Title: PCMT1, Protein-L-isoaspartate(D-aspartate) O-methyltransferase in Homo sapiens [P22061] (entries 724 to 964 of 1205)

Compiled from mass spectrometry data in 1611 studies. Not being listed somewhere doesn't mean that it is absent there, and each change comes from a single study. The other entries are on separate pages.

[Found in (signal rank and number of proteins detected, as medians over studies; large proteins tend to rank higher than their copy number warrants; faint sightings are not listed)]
PC-3 and PC-3M cells  #960 of 2600 (1 study)
iPSC-derived astrocytes  #1600 of 6800 (4 studies, 760 to 2500)
SCC-25 cells  #1100 of 3300 (1 study)
LP-1 cells  #1700 of 8100 (1 study)
cardiac microtissue  #1100 of 3300 (1 study)
sweat  #570 of 920 (2 studies, 560 to 590)
colon cancer cells  #1500 of 6100 (1 study)
small airway  #970 of 2600 (1 study)
exocrine pancreas parenchyma  #940 of 2500 (1 study)
mesangial cells  #1600 of 6800 (1 study)
KM12SM cells  #1600 of 6700 (1 study)
astrocytes (Homo sapiens with Severe acute respiratory syndrome coronavirus 2)  #1400 of 5600 (1 study)
DKFZ-BT40 cells  #1400 of 5600 (1 study)
HEK293T cells (Homo sapiens with Human immunodeficiency virus 2)  #550 of 820 (1 study)
SW48 cells  #1100 of 3400 (1 study)
iPSC-derived cardiac cells  #1600 of 6800 (1 study)
H4 cells  #1400 of 5100 (1 study)
hTERT-BJ-5ta fibroblasts  #930 of 2300 (1 study)
SCC61 cells  #1100 of 3300 (1 study)
gingival crevicular fluid  #570 of 880 (1 study)
mature scar  #730 of 1400 (1 study)
glioma stem cells  #1600 of 7000 (3 studies, 1200 to 2000)
differentiated SH-SY5Y cells  #710 of 1300 (1 study)
intestine  #900 of 2200 (1 study)
786-O cells  #910 of 2200 (1 study)
A549 cells (Homo sapiens with Human adenovirus C serotype 5)  #1500 of 5600 (1 study)
air-liquid interface bronchial epithelial cultures (Homo sapiens with Rhinovirus C)  #860 of 1900 (1 study)
MEL202 R625G-DEG cells  #1800 of 7900 (1 study)
gingival epithelial cells  #670 of 1100 (1 study)
NCI-H660 cells  #1900 of 9500 (1 study)
kidney cortex  #1400 of 4600 (2 studies, 1100 to 1600)
hepatocyte spheroids  #1100 of 3200 (3 studies, 1100 to 1200)
CFPAC-1 cells  #930 of 2200 (2 studies, 860 to 1000)
astrocytes (Homo sapiens with Human immunodeficiency virus 1 with Severe acute respiratory syndrome coronavirus 2)  #1500 of 5600 (1 study)
MRC-5 cells  #970 of 2400 (2 studies, 770 to 1200)
NIH:OVCAR-3 cells  #1400 of 4900 (1 study)
amniotic fluid cells  #940 of 2200 (2 studies, 870 to 1000)
SK-N-SH cells (Homo sapiens with West Nile virus)  #1100 of 3200 (1 study)
fibroblasts (Homo sapiens with Human betaherpesvirus 5)  #1700 of 6900 (1 study)
appendix  #900 of 2000 (1 study)
myotubes  #1000 of 2500 (3 studies, 600 to 1200)
embryo  #690 of 1200 (1 study)
esophageal epithelium  #1000 of 2500 (1 study)
A2780 cells  #1600 of 6100 (4 studies, 940 to 2100)
HPAC cells  #990 of 2400 (3 studies, 980 to 1200)
placental villi  #1100 of 3200 (1 study)
fibroblasts (Homo sapiens with Murine respirovirus)  #1700 of 7300 (1 study)
SGBS preadipocytes  #1000 of 2600 (1 study)
Burkitt lymphoma tumor  #1400 of 4900 (1 study)
ascending colon  #980 of 2300 (1 study)
macrophages  #1200 of 3600 (2 studies, 1000 to 1400)
oral squamous cell carcinoma  #1400 of 4600 (1 study)
NCI-H292 cells  #930 of 2000 (1 study)
A549-hACE2 cells (Homo sapiens with Severe acute respiratory syndrome coronavirus 2)  #1700 of 6700 (1 study)
iPSC-derived midbrain progenitor cells  #1700 of 6700 (1 study)
endometrium  #1300 of 4000 (1 study)
stem cell-derived cardiomyocyte aggregates  #1300 of 4000 (1 study)
SK-N-SH cells (Homo sapiens with Japanese encephalitis virus)  #1200 of 3200 (1 study)
A549-hACE2 cells  #1700 of 6700 (1 study)
menstrual blood-derived mesenchymal stem cells  #740 of 1300 (1 study)
mammary xenograft tumor (Homo sapiens with Mus musculus)  #1900 of 8100 (1 study)
Tig120 fibroblasts  #1200 of 3500 (1 study)
C3A cells  #1200 of 3400 (1 study)
oral squamous cell carcinoma tissue  #870 of 1700 (1 study)
breast cell lines  #1000 of 2300 (1 study)
jejunal mucosa  #1700 of 6400 (1 study)
intracellular in epithelial cells (Pseudomonas aeruginosa with Homo sapiens)  #1400 of 4200 (1 study)
MKN cells  #1000 of 2200 (1 study)
Huh7 cells (Homo sapiens with Dengue virus)  #910 of 1800 (1 study)
1BR3-hTERT cells  #1800 of 7400 (1 study)
PL45 cells  #1100 of 2500 (1 study)
KM12 cells  #1600 of 5500 (2 studies, 1200 to 2000)
OPM-2 cells  #2000 of 8100 (1 study)
ocular surface  #870 of 1600 (1 study)
induced hepatocytes  #1700 of 5900 (1 study)
aqueous humor  #840 of 1500 (2 studies, 680 to 1000)
UPMM3 cells  #1200 of 3200 (1 study)
endometrial organoids  #720 of 1100 (1 study)
ventricular zone  #1100 of 2600 (1 study)
craniopharyngioma  #1300 of 3600 (1 study)
hepatocytes  #1300 of 3500 (7 studies, 540 to 2000)
adrenal medulla  #1100 of 2400 (1 study)
Capan-2 cells  #1100 of 2400 (3 studies, 980 to 1600)
iPS cells  #1300 of 3400 (5 studies, 800 to 1500)
HFE cells  #930 of 1700 (1 study)
SK-N-SH cells  #1300 of 3300 (1 study)
OV231 cells  #2000 of 7200 (1 study)
JeKo-1 cells  #1700 of 5500 (1 study)
proximal tubular epithelial cells  #1800 of 6400 (1 study)
UM-UC-3 cells  #1500 of 4100 (2 studies, 1200 to 1800)
Hs 766T cells  #1100 of 2400 (2 studies, 1100 to 1200)
NUGC-4 cells  #1100 of 2300 (1 study)
bladder cancer cell lines  #1600 of 4900 (1 study)
jejunal enterocytes  #1900 of 6200 (1 study)
osteoblasts  #2000 of 7100 (1 study)
HSC-6 cells  #1400 of 3200 (1 study)
T2 cells  #1700 of 4700 (1 study)
iPSC-derived cortical neurons  #1800 of 5500 (2 studies, 1300 to 2300)
intervertebral disc (Homo sapiens with Mycobacterium tuberculosis)  #900 of 1400 (1 study)
SK-HEP-1 cells  #1500 of 3600 (1 study)
NCH82 cells  #1200 of 2600 (1 study)
white blood cells  #1100 of 2100 (2 studies, 280 to 2000)
KM12C cells  #2000 of 6800 (1 study)
prostate tumor xenograft  #970 of 1500 (1 study)
gingiva  #950 of 1400 (1 study)
SF188 cells  #1300 of 2800 (1 study)
OMM2.3 cells  #1500 of 3300 (1 study)
giant cell tumor of bone cells  #2200 of 7000 (1 study)
1411H cells  #1200 of 2100 (1 study)
A673 cells  #2000 of 5900 (2 studies, 1300 to 2700)
bile duct  #1800 of 4600 (1 study)
duodenum  #1000 of 1500 (1 study)
cervical squamous cell carcinoma cells  #2100 of 6300 (1 study)
LN-229 cells  #1400 of 2900 (1 study)
pancreatic tumor stroma  #1100 of 1900 (1 study)
metastatic tumor  #1200 of 2100 (1 study)
RD cells (Homo sapiens with Enterovirus A71)  #1300 of 2600 (1 study)
intrahepatic cholangiocarcinoma cell lines  #1400 of 2700 (1 study)
UPMM2 cells  #1400 of 3000 (1 study)
NUGC cells  #1300 of 2200 (1 study)
PSN1 cells  #2500 of 8900 (1 study)
HCCLM3 cells  #2000 of 5800 (1 study)
HSMM-C3 cells  #1700 of 4100 (1 study)
SCC13 cells  #1800 of 4400 (1 study)
placenta barrier model  #2300 of 7000 (1 study)
UPMD2 cells  #1500 of 3200 (1 study)
pancreatic tumor epithelium  #1500 of 3200 (1 study)
osteosarcoma cells  #2300 of 7100 (1 study)
BJ fibroblasts  #1400 of 2500 (1 study)
ileum  #1700 of 3500 (1 study)
RH36 cells  #1900 of 4300 (1 study)
olfactory mucosa  #1700 of 3300 (1 study)
bone marrow stromal cells  #1600 of 2800 (2 studies, 1100 to 2100)
pleura  #2200 of 5500 (1 study)
KBM-7 cells  #2600 of 7500 (1 study)
dental plaque (microbial community with Homo sapiens)  #1500 of 2500 (1 study)
Flp-In T-REx 293 cells  #2800 of 8300 (1 study)
stem cell-derived cerebral organoids  #2300 of 5600 (1 study)
LNCaP AI cells  #2500 of 6700 (1 study)
CHLA-266 cells  #1600 of 2700 (1 study)
prostate tumor orthograft (Homo sapiens with Mus musculus)  #1700 of 3000 (1 study)
intermediate monocytes  #2000 of 4100 (1 study)
embryoid bodies  #2700 of 7200 (1 study)
midbrain organoids  #2200 of 4400 (2 studies, 570 to 3700)
K029A cells  #2700 of 6600 (1 study)
LM2 cells  #2900 of 7400 (1 study)
EGI-1 cells  #2800 of 5800 (1 study)
metastatic pancreatic ductal adenocarcinoma tumor  #3000 of 7000 (1 study)
CHME3 cells  #2300 of 3800 (1 study)
hematopoietic stem cells  #2300 of 3500 (1 study)
TIG-3 cells  #3300 of 6700 (1 study)
ovarian clear cell carcinoma cells  #3200 of 6100 (1 study)
N/TERT-1 keratinocytes  #4000 of 6900 (1 study)

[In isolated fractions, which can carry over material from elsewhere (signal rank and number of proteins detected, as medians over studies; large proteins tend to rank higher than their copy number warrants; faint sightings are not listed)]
AMO-1 cells, cell surface  #120 of 3000 (2 studies, 110 to 120)
RPMI 8226 cells, cell surface  #150 of 3400 (1 study)
colorectal cancer organoids, culture medium  #160 of 3700 (1 study)
ARH-77 cells, cell surface  #150 of 2500 (1 study)
frontal cortex, aggregate-depleted supernatant  #130 of 1500 (1 study)
blood, depleted of abundant proteins  #110 of 1100 (1 study)
L363 cells, cell surface  #190 of 3000 (1 study)
spinal cord, synaptoneurosomes  #270 of 5500 (1 study)
K562 cells, lysosomes  #230 of 3700 (1 study)
MIA PaCa-2 cells, cell surface  #140 of 1300 (1 study)
PANC-1 cells, cell surface  #150 of 1400 (1 study)
iPSC-derived motor neurons, synaptosomes  #240 of 3300 (1 study)
naive pluripotent stem cells, chromatin  #320 of 5600 (1 study)
K562 cells, mitochondria  #240 of 3100 (1 study)
N/TERT keratinocytes, cell surface  #240 of 2800 (1 study)
HEK293T cells, lysosomes  #250 of 2700 (1 study)
MIA PaCa-2 cells, culture medium  #240 of 2500 (3 studies, 180 to 320)
N/TERT keratinocytes, culture medium  #130 of 740 (1 study)
HEK293T cells, culture medium  #200 of 1600 (1 study)
frontal cortex, sarkosyl-insoluble fraction  #190 of 1400 (2 studies, 61 to 320)
frontal cortex, high-speed pellet  #170 of 1100 (1 study)
glioblastoma cells, culture medium  #250 of 2300 (2 studies, 190 to 300)
brain, total lysate  #170 of 1100 (1 study)
HEK293 cells, cytosol  #310 of 3500 (1 study)
HepG2 cells, culture medium  #180 of 1100 (1 study)
pancreatic cancer cell lines, cell surface  #320 of 3600 (1 study)
neutrophils, cytosol  #210 of 1500 (1 study)
HEK293 cells, culture medium  #240 of 1900 (2 studies, 140 to 330)
HEK293F cells, cytosol  #300 of 2900 (1 study)
fibroblasts, cytosol (Homo sapiens with Murine respirovirus)  #430 of 5900 (1 study)
fibroblasts, cytosol  #430 of 6100 (1 study)
seminal plasma, extracellular vesicles  #260 of 2200 (1 study)
myeloma plasma cells, cell surface  #260 of 2000 (1 study)
MDA-MB-231 cells, membranes  #380 of 4300 (1 study)
iPSC-derived astrocytes, extracellular vesicles  #350 of 3600 (1 study)
tumoroids, culture medium  #160 of 760 (1 study)
COLO 205 cells, culture medium  #290 of 2200 (1 study)
iPSC-derived cortical neurons, insoluble fraction  #350 of 3200 (1 study)
amniotic epithelial cells, culture medium  #190 of 890 (1 study)
HCT116 cells, culture medium  #310 of 2400 (2 studies, 190 to 430)
MM.1S cells, cell surface  #340 of 2900 (1 study)
MEG-01 cells, secretome  #310 of 2300 (1 study)
Caco-2 cells, culture medium  #300 of 2100 (2 studies, 240 to 360)
PANC-1 cells, culture medium  #310 of 2200 (2 studies, 300 to 310)
substantia nigra, neuromelanin granules  #280 of 1800 (1 study)
K562 cells, mitochondria soluble fraction  #310 of 2200 (1 study)
engineered vascular tissue, ECM-enriched extract (guanidine)  #590 of 7800 (1 study)
THP-1 cells, culture medium  #300 of 2000 (1 study)
K562 cells, lysosomal insoluble fraction  #400 of 3600 (1 study)
HEK293 cells, soluble fraction  #450 of 4300 (1 study)
iPSC-derived astrocytes, extracellular vesicles (Homo sapiens with JC polyomavirus)  #410 of 3600 (1 study)
JEG-3 cells, extracellular vesicles  #280 of 1600 (1 study)
MIA PaCa-2 cells, soluble fraction  #300 of 2000 (1 study)
MDA-MB-231 cells, culture medium  #360 of 2700 (3 studies, 260 to 500)
LS1034 cells, culture medium  #520 of 5700 (1 study)
MDA-MB-231 cells, cytosol  #460 of 4200 (1 study)
U937 cells, culture medium  #320 of 2100 (1 study)
iPSC-derived astrocytes, culture medium  #400 of 3100 (1 study)
white matter, extracellular vesicles  #420 of 3500 (1 study)
HPDE cells, culture medium  #320 of 2000 (1 study)
MCF7 cells, extracellular vesicles  #370 of 2600 (1 study)
retina, lysis buffer extract  #480 of 4400 (1 study)
MDS-L cells, nucleus  #360 of 2400 (1 study)
amniotic mesenchymal stem cells, culture medium  #230 of 970 (1 study)
HEK293F cells, cytoplasm  #560 of 5700 (1 study)
induced pluripotent stem cells, culture medium  #300 of 1600 (1 study)
cerebral cortex, synaptoneurosomes  #540 of 5400 (1 study)
fetal cortex cerebroids, cellular CHAPS-soluble fraction  #400 of 2700 (1 study)
engineered vascular tissue, soluble extract  #700 of 8100 (1 study)
pancreatic ductal adenocarcinoma cells, secretome  #440 of 3100 (1 study)
REH cells, cell surface  #380 of 2300 (1 study)
MDA-MB-231 cells, sheddome supernatant  #360 of 2100 (1 study)
T128 cells, cell surface  #430 of 2800 (1 study)
pancreatic cancer cells, culture medium  #300 of 1300 (1 study)
cerebrospinal fluid, extracellular vesicles  #300 of 1300 (1 study)
pancreatic cancer stem cells, culture medium  #310 of 1400 (1 study)
brain microvascular endothelial cells, culture medium  #340 of 1700 (1 study)
LoVo cells, culture medium  #400 of 2100 (1 study)
NCI-H2081 cells, culture medium  #330 of 1400 (1 study)
brain, extracellular matrix  #300 of 1200 (1 study)
Brodmann area 39 cortex, sarkosyl-insoluble fraction  #300 of 1200 (1 study)
brain white matter, myelin  #590 of 4600 (1 study)
WI-26 fibroblasts, culture medium  #390 of 2000 (1 study)
breast cancer cell lines, culture medium  #340 of 1500 (1 study)
angular gyrus, sarkosyl-insoluble fraction  #800 of 7500 (1 study)
HT-29 cells, extracellular vesicles  #440 of 2300 (1 study)
Expi293F cells, extracellular vesicles  #500 of 2900 (1 study)
retina, RIPA buffer extract  #630 of 4600 (1 study)